**LOC100811955, Aconitate hydratase, Glycine max**

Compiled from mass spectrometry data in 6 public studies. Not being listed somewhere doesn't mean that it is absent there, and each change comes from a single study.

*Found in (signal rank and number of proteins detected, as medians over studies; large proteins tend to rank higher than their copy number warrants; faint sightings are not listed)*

• leaf	#660 of 7200 (1 study)
• root	#1200 of 5500 (1 study)
• radicle	#1300 of 3100 (1 study)
• alternative protein food	#1700 of 4300 (1 study)
• seed	#1600 of 3500 (1 study)

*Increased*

• Tetranychus urticae infestation (21 days) vs not infested [leaves of soybean plants (Glycine max)]: quantified only in infested 21 days (n=3)